== TCEA1 (Transcription elongation factor A protein 1 isoform 1) in Callithrix jacchus ==

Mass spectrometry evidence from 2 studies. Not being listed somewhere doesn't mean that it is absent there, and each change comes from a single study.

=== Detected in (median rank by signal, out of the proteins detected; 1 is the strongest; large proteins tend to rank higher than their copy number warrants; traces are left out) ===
testicular peritubular cells	no. 1100 of 2200 (1 study)
testis	no. 1200 of 2500 (1 study)

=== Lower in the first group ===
immortalized marmoset testicular peritubular cells (iMKTPC) in culture; bleomycin (25 µg/ml, 24 h, analysed after 10 days) vs DMSO vehicle: 1.6× (n=4)